Title: Plasma free fatty acids after SCD inhibition with CAY10566 in melanoma-bearing C57BL/6 mice on a low-oleic-acid diet

Mice with subcutaneous B16F10 melanomas were kept on a low-oleic-acid diet and treated twice daily with the stearoyl-CoA desaturase inhibitor CAY10566 or vehicle for two weeks. Eight plasma free fatty acids were then measured by negative-mode LC-MS. SCD converts palmitate and stearate into the monounsaturated palmitoleate (16:1) and oleate (18:1).

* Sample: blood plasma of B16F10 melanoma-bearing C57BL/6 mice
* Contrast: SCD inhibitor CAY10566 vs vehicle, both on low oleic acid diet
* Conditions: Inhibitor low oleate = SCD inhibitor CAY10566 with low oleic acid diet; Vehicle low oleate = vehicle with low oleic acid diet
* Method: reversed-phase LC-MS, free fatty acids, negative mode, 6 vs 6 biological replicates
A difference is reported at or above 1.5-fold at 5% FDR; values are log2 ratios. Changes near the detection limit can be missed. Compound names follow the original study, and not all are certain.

Of 8 compounds compared, none was higher and 1 lower in “Inhibitor low oleate” than in “Vehicle low oleate”.

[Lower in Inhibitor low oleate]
molecule	log2 ratio	replicates agreeing
FA 16:1	-1.8	6/6

Palmitoleic acid, a direct SCD product, falls with the inhibitor. The six replicates per group appear to be duplicate measurements of three mice each, so they overstate the number of independent animals.